== Protein orai-2 (Orai2), Mus musculus ==

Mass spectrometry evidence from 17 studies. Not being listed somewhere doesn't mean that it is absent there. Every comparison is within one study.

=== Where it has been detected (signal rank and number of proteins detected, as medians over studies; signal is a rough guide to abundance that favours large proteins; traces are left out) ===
  bone marrow neutrophils: no. 2200 of 3400 (1 study)
  hippocampus: no. 3500 of 6300 (4 studies, 3100 to 4200)
  CD4+ T cells: no. 3800 of 7100 (1 study)
  hematopoietic progenitor cells: no. 3700 of 6600 (1 study)
  brain: no. 3700 of 5800 (3 studies, 3500 to 4500)
  NIH-3T3 cells: no. 4300 of 6800 (1 study)
  primary neurons: no. 6200 of 9200 (1 study)

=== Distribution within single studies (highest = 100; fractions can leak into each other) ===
  hippocampus 100, cerebellum 61, cerebral cortex 37

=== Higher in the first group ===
  LPS (10 ng/ml, 24 h) vs untreated [bone marrow-derived macrophages differentiated in vitro with M-CSF from C57BL/6J mice]: 2.8-fold (n=4)
  CMTR1 conditional knockout (Emx1-Cre) vs wild type [hippocampus of 10-week-old male mice]: 2-fold (n=4)

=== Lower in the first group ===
  LPS plus dexamethasone vs LPS alone (24 h) [bone marrow-derived macrophages differentiated in vitro with M-CSF from C57BL/6J mice]: 1.6-fold (n=4)
  Slc6a6 (TauT) knockout vs wild type [Lin-negative leukemia stem cells sorted from spleens of leukemic mice]: 2.7-fold (n=5)

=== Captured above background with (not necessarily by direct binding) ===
  APEX2-CDK3 proximity labeling vs control AAV [biotin-phenol proximity-labeled streptavidin pull-downs from AAV-infected primary mouse cortical neurons]: quantified only in APEX2-CDK3 (n=3)
  PSD95 intrabody-TurboID vs control TurboID, wild-type mice, 6 months [biotinylated proteins captured from hippocampal CA1 pyramidal neurons of mice]: 2.8-fold (n=4)

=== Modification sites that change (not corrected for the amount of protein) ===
  Y26 phosphotyrosine (Q8BH10): Fgfr2 lacking exon 18 vs full-length Fgfr2 [mouse NMuMG mammary epithelial cells stably expressing the indicated construct]: 2.4-fold higher (n=3)
  Y34 phosphotyrosine (Q8BH10): Fgfr2 lacking exon 18 vs full-length Fgfr2 [mouse NMuMG mammary epithelial cells stably expressing the indicated construct]: 2.8-fold higher (n=3)